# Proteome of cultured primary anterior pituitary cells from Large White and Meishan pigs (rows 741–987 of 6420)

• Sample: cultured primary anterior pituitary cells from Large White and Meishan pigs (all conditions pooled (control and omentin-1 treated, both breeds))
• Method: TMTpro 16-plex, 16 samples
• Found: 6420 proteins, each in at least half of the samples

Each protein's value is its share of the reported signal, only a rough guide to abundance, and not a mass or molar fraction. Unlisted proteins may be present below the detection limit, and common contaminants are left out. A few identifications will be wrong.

• AK2, Adenylate kinase 2, mitochondrial: 0.032%
• SVIL, Supervillin: 0.032%
• SMARCC2, SWI/SNF related, matrix associated, actin dependent regulator of chromatin subfamily c member 2: 0.032%
• COL6A1, Collagen type VI alpha 1 chain: 0.032%
• TUBB2A, Tubulin beta chain: 0.032%
• GOLGA4, Golgin A4: 0.032%
• NSDHL, NAD(P) dependent steroid dehydrogenase-like: 0.032%
• RARS1, Arginine--tRNA ligase, cytoplasmic: 0.032%
• CGNL1, Cingulin like 1: 0.032%
• YWHAB, 14-3-3 protein beta/alpha: 0.032%
• TFAM, Transcription factor A, mitochondrial: 0.032%
• CARS1, Cysteine--tRNA ligase, cytoplasmic: 0.031%
• TBRG4, FAST kinase domain-containing protein 4: 0.031%
• PPA1, Inorganic pyrophosphatase: 0.031%
• PKP3, Plakophilin 3: 0.031%
• EIF3E, Eukaryotic translation initiation factor 3 subunit E: 0.031%
• ATP13A1, Endoplasmic reticulum transmembrane helix translocase: 0.031%
• GSTP1, Glutathione S-transferase P: 0.031%
• PTPN11, Tyrosine-protein phosphatase non-receptor type: 0.031%
• NDUFS3, NADH dehydrogenase [ubiquinone] iron-sulfur protein 3, mitochondrial: 0.031%
• DNM2, dynamin GTPase: 0.031%
• MCM7, DNA replication licensing factor MCM7: 0.031%
• STAM2, Signal transducing adaptor molecule 2: 0.031%
• NSF, Vesicle-fusing ATPase: 0.031%
• TXN, Thioredoxin: 0.031%
• NAA15, N-alpha-acetyltransferase 15, NatA auxiliary subunit: 0.031%
• AGRN, Agrin: 0.031%
• CSNK2A2, Casein kinase 2 alpha 2: 0.031%
• DSE, Dermatan sulfate epimerase: 0.031%
• SCRIB, Scribble planar cell polarity protein: 0.031%
• YWHAH, Tyrosine 3-monooxygenase/tryptophan 5-monooxygenase activation protein eta: 0.031%
• OCIAD1, OCIA domain-containing protein 1: 0.031%
• EFTUD2, 116 kDa U5 small nuclear ribonucleoprotein component: 0.031%
• SEPTIN2, Septin: 0.031%
• GCC2, GRIP and coiled-coil domain containing 2: 0.031%
• SURF1, SURF1-like protein: 0.031%
• EPS8, Epidermal growth factor receptor pathway substrate 8: 0.031%
• SSRP1, FACT complex subunit SSRP1: 0.031%
• ITGB5, Integrin beta: 0.031%
• SMC4, Structural maintenance of chromosomes protein: 0.03%
• SCARB1, Scavenger receptor class B member 1: 0.03%
• A0A8W4FNF1, Tankyrase 1-binding protein C-terminal domain-containing protein: 0.03%
• RPL13, 60S ribosomal protein L13: 0.03%
• CLIC4, Chloride intracellular channel protein: 0.03%
• UGGT2, UDP-glucose glycoprotein glucosyltransferase 2: 0.03%
• IMPDH2, Inosine-5-monophosphate dehydrogenase: 0.03%
• AGPAT5, 1-acylglycerol-3-phosphate O-acyltransferase 5: 0.03%
• FYCO1, FYVE and coiled-coil domain autophagy adaptor 1: 0.03%
• SQLE, Squalene monooxygenase: 0.03%
• ASAH1, ceramidase: 0.03%
• KYAT3, Kynurenine--oxoglutarate transaminase 3: 0.03%
• SHTN1, Shootin-1: 0.03%
• EIF2S1, Eukaryotic translation initiation factor 2 subunit 1: 0.03%
• SUPV3L1, ATP-dependent RNA helicase SUPV3L1, mitochondrial: 0.03%
• SEPTIN11, Septin: 0.03%
• LRRC8A, Leucine rich repeat containing 8 VRAC subunit A: 0.03%
• DDX21, RNA helicase: 0.03%
• LPP, LIM domain containing preferred translocation partner in lipoma: 0.03%
• SMC2, Structural maintenance of chromosomes protein: 0.03%
• AK3, GTP:AMP phosphotransferase AK3, mitochondrial: 0.03%
• GALNT1, Polypeptide N-acetylgalactosaminyltransferase 1: 0.03%
• RPL6, Large ribosomal subunit protein eL6: 0.03%
• MRPL50, Large ribosomal subunit protein mL50: 0.03%
• EMC2, ER membrane protein complex subunit 2: 0.03%
• MTDH, Metadherin: 0.03%
• COPB2, Coatomer subunit beta: 0.03%
• VLDLR, Low-density lipoprotein receptor: 0.03%
• BPHL, Biphenyl hydrolase like: 0.03%
• HSPA13, Heat shock 70 kDa protein 13: 0.03%
• TRIM28, Tripartite motif containing 28: 0.03%
• MCM6, DNA replication licensing factor MCM6: 0.03%
• SRSF1, Serine/arginine-rich splicing factor 1: 0.03%
• TNPO1, Transportin 1: 0.03%
• ERLEC1, Endoplasmic reticulum lectin: 0.03%
• IGF1R, Tyrosine-protein kinase receptor: 0.03%
• ABCD3, ATP binding cassette subfamily D member 3: 0.03%
• RASA1, RAS p21 protein activator 1: 0.03%
• GOLIM4, Golgi integral membrane protein 4: 0.03%
• ARCN1, Coatomer subunit delta: 0.03%
• DPM1, Dolichol-phosphate mannosyltransferase subunit 1: 0.03%
• PFKP, ATP-dependent 6-phosphofructokinase: 0.03%
• PUF60, Poly(U)-binding-splicing factor PUF60: 0.03%
• VAPB, VAMP associated protein B and C: 0.03%
• SLK, non-specific serine/threonine protein kinase: 0.03%
• MMP14, Matrix metalloproteinase-14: 0.03%
• ERP44, Endoplasmic reticulum protein 44: 0.03%
• POLDIP2, DNA polymerase delta interacting protein 2: 0.03%
• TPT1, Translationally-controlled tumor protein: 0.03%
• KHSRP, KH-type splicing regulatory protein: 0.029%
• ATP2C1, Calcium-transporting ATPase: 0.029%
• NAP1L4, Nucleosome assembly protein 1-like 4: 0.029%
• RPLP2, Large ribosomal subunit protein P2: 0.029%
• IL1RAP, Interleukin 1 receptor accessory protein: 0.029%
• CTTN, Cortactin: 0.029%
• DDX46, RNA helicase: 0.029%
• SERPINB1, Leukocyte elastase inhibitor: 0.029%
• SQOR, Sulfide quinone oxidoreductase: 0.029%
• MRPS10, Small ribosomal subunit protein uS10m: 0.029%
• NDUFB8, NADH dehydrogenase [ubiquinone] 1 beta subcomplex subunit 8, mitochondrial: 0.029%
• PRRC2C, Proline rich coiled-coil 2C: 0.029%
• LAMA1, Laminin subunit alpha 1: 0.029%
• GSPT1, Eukaryotic peptide chain release factor GTP-binding subunit: 0.029%
• AP1G1, AP-1 complex subunit gamma: 0.029%
• ECSIT, Evolutionarily conserved signaling intermediate in Toll pathway, mitochondrial: 0.029%
• TOMM70, Mitochondrial import receptor subunit TOM70: 0.029%
• RAP2A, Ras-related protein Rap-2a: 0.029%
• RBMX, RNA-binding motif protein, X chromosome: 0.029%
• EIF3C, Eukaryotic translation initiation factor 3 subunit C: 0.029%
• COPG1, Coatomer subunit gamma: 0.029%
• RRAS, RAS related: 0.029%
• MAGT1, Magnesium transporter protein 1: 0.029%
• CAPG, Capping actin protein, gelsolin like: 0.029%
• BAIAP2, Brain-specific angiogenesis inhibitor 1-associated protein 2: 0.029%
• PGAM5, Serine/threonine-protein phosphatase PGAM5, mitochondrial: 0.029%
• H1-2, Histone H2B: 0.029%
• PI4K2A, Phosphatidylinositol 4-kinase type 2: 0.029%
• MTHFD2, methenyltetrahydrofolate cyclohydrolase: 0.029%
• MTCH2, Mitochondrial carrier homolog 2: 0.029%
• RAB1A, Ras-related protein Rab-1A: 0.029%
• NUP155, Nucleoporin 155: 0.029%
• PSME1, Proteasome activator complex subunit 1: 0.029%
• ACAA2, 3-ketoacyl-CoA thiolase, mitochondrial: 0.029%
• EIF3H, Eukaryotic translation initiation factor 3 subunit H: 0.029%
• RTCB, RNA-splicing ligase RtcB homolog: 0.029%
• BZW1, Basic leucine zipper and W2 domains 1: 0.028%
• PCBP1, Poly(rC) binding protein 1: 0.028%
• DDX19A, RNA helicase: 0.028%
• SWAP70, Switching B cell complex subunit SWAP70: 0.028%
• GDI1, Rab GDP dissociation inhibitor: 0.028%
• MAN1B1, alpha-1,2-Mannosidase: 0.028%
• TOMM22, Mitochondrial import receptor subunit TOM22 homolog: 0.028%
• VPS13C, Vacuolar protein sorting 13 homolog C: 0.028%
• LOC110255331, Uncharacterized protein: 0.028%
• AP2M1, AP-2 complex subunit mu: 0.028%
• LEMD2, LEM domain nuclear envelope protein 2: 0.028%
• PTPN23, Protein tyrosine phosphatase non-receptor type 23: 0.028%
• APOOL, MICOS complex subunit: 0.028%
• RPL10A, Large ribosomal subunit protein uL1: 0.028%
• SRPRB, Signal recognition particle receptor subunit beta: 0.028%
• ADAM10, Disintegrin and metalloproteinase domain-containing protein 10: 0.028%
• SRRM2, Serine/arginine repetitive matrix 2: 0.028%
• MRPL47, Large ribosomal subunit protein uL29m: 0.028%
• MRPL13, 39S ribosomal protein L13, mitochondrial: 0.028%
• P3H2, procollagen-proline 3-dioxygenase: 0.028%
• RRM1, Ribonucleoside-diphosphate reductase: 0.028%
• RPS9, Small ribosomal subunit protein uS4: 0.028%
• CPNE3, Copine 3: 0.028%
• PSMD13, 26S proteasome non-ATPase regulatory subunit 13: 0.028%
• MANF, Mesencephalic astrocyte derived neurotrophic factor: 0.028%
• CHSY1, Hexosyltransferase: 0.028%
• ABCB10, ATP binding cassette subfamily B member 10: 0.028%
• SORBS2, Sorbin and SH3 domain containing 2: 0.028%
• MRPL15, Large ribosomal subunit protein uL15m: 0.028%
• MRPL12, Mitochondrial ribosomal protein L12: 0.028%
• ACAD10, Acyl-CoA dehydrogenase family member 10: 0.028%
• TIMM10, Mitochondrial import inner membrane translocase subunit: 0.028%
• DEK, DEK proto-onco: 0.028%
• STRAP, Serine-threonine kinase receptor-associated protein: 0.028%
• CYB5B, Cytochrome b5 type B: 0.028%
• FLII, FLII actin remodeling protein: 0.028%
• SDC4, Syndecan-4: 0.028%
• TLR3, Toll like receptor 3: 0.028%
• DHRS7, Dehydrogenase/reductase 7: 0.028%
• MTX2, Metaxin-2: 0.028%
• CCN2, CCN family member 2: 0.028%
• DHRS7B, Dehydrogenase/reductase SDR family member 7B: 0.028%
• BAG3, BAG cochaperone 3: 0.028%
• SAFB, Scaffold attachment factor B: 0.028%
• HSD17B12, Very-long-chain 3-oxoacyl-CoA reductase: 0.028%
• ALDH1B1, Aldehyde dehydrogenase X, mitochondrial: 0.027%
• MAP4K4, non-specific serine/threonine protein kinase: 0.027%
• SPTLC1, Serine palmitoyltransferase 1: 0.027%
• NFS1, cysteine desulfurase: 0.027%
• PRPF40A, Pre-mRNA processing factor 40 homolog A: 0.027%
• HARS1, Histidine--tRNA ligase, cytoplasmic: 0.027%
• SEC31A, Protein transport protein Sec31A: 0.027%
• ATP6V1B2, Vacuolar proton pump subunit B: 0.027%
• LYN, Tyrosine-protein kinase: 0.027%
• S100A6, Protein S100: 0.027%
• NT5DC2, 5-nucleotidase domain containing 2: 0.027%
• CNOT1, CCR4-NOT transcription complex subunit 1: 0.027%
• CELSR1, Cadherin EGF LAG seven-pass G-type receptor 1: 0.027%
• SERPINB6, Serpin B6: 0.027%
• NAP1L1, Nucleosome assembly protein 1 like 1: 0.027%
• FKBP15, peptidylprolyl isomerase: 0.027%
• CDH6, Cadherin-6: 0.027%
• CLINT1, Clathrin interactor 1: 0.027%
• NDUFB6, NADH dehydrogenase [ubiquinone] 1 beta subcomplex subunit 6: 0.027%
• CD2AP, CD2-associated protein: 0.027%
• GRPEL1, GrpE protein homolog: 0.027%
• PIGK, GPI-anchor transamidase: 0.027%
• M6PR, Cation-dependent mannose-6-phosphate receptor isoform 1: 0.027%
• PDLIM1, PDZ and LIM domain 1: 0.027%
• FREM2, FRAS1 related extracellular matrix 2: 0.027%
• SEPTIN7, Septin: 0.027%
• RPS10, Ribosomal protein S10: 0.027%
• C1GALT1, Glycoprotein-N-acetylgalactosamine 3-beta-galactosyltransferase 1: 0.027%
• SRP68, Signal recognition particle subunit SRP68: 0.027%
• ST13, ST13 Hsp70 interacting protein: 0.027%
• AARS2, Alanine--tRNA ligase: 0.027%
• CKB, Creatine kinase B-type: 0.027%
• ALDH5A1, Succinate-semialdehyde dehydrogenase: 0.027%
• RPSA, Small ribosomal subunit protein uS2: 0.027%
• PTGS2, Prostaglandin G/H synthase 2: 0.027%
• RPL24, Large ribosomal subunit protein eL24: 0.027%
• MCCC1, Methylcrotonyl-CoA carboxylase subunit 1: 0.027%
• PLCB3, 1-phosphatidylinositol 4,5-bisphosphate phosphodiesterase: 0.027%
• RPS6KA3, Ribosomal protein S6 kinase: 0.027%
• CRTAP, Cartilage associated protein: 0.027%
• GNA11, Guanine nucleotide-binding protein subunit alpha-11: 0.026%
• RUVBL1, RuvB-like helicase: 0.026%
• HMGB1, High mobility group protein B1: 0.026%
• FAM120A, Family with sequence similarity 120A: 0.026%
• MTCH1, Mitochondrial carrier 1: 0.026%
• NDUFAF7, Protein arginine methyltransferase NDUFAF7: 0.026%
• RNH1, Ribonuclease inhibitor: 0.026%
• PPFIBP1, PPFIA binding protein 1: 0.026%
• WASHC5, WASH complex subunit 5: 0.026%
• FMNL2, Formin like 2: 0.026%
• ENPP1, Ectonucleotide pyrophosphatase/phosphodiesterase 1: 0.026%
• SPCS1, Signal peptidase complex subunit 1: 0.026%
• BPNT2, Golgi-resident adenosine 3',5'-bisphosphate 3'-phosphatase: 0.026%
• ABHD16A, Phosphatidylserine lipase ABHD16A: 0.026%
• ALDOC, Fructose-bisphosphate aldolase: 0.026%
• AP1B1, AP complex subunit beta: 0.026%
• ACOX2, Acyl-coenzyme A oxidase: 0.026%
• SPG7, Paraplegin: 0.026%
• DNAJC5, DnaJ homolog subfamily C member 5: 0.026%
• PYGB, Alpha-1,4 glucan phosphorylase: 0.026%
• PDLIM5, PDZ and LIM domain 5: 0.026%
• DNAJB11, DnaJ homolog subfamily B member 11: 0.026%
• RPS8, 40S ribosomal protein S8: 0.026%
• QARS1, glutamine--tRNA ligase: 0.026%
• KANK1, KN motif and ankyrin repeat domains 1: 0.026%
• CDK1, Cell division cycle 2: 0.026%
• HSD17B11, Estradiol 17-beta-dehydrogenase 11: 0.026%
• DYSF, Dysferlin: 0.026%
• TCOF1, Treacle ribosome biosis factor 1: 0.026%
• PPP1R12A, Protein phosphatase 1 regulatory subunit: 0.026%
• FAR1, Fatty acyl-CoA reductase: 0.026%
• CUL1, Cullin-1: 0.026%
• MRPL37, Large ribosomal subunit protein mL37: 0.026%
• PNLIP, Triacylglycerol lipase: 0.026%
• ACTR2, Actin-related protein 2: 0.026%
• MESD, LRP chaperone MESD: 0.026%
• MPRIP, Myosin phosphatase Rho interacting protein: 0.026%
• ME1, NADP-dependent malic enzyme: 0.026%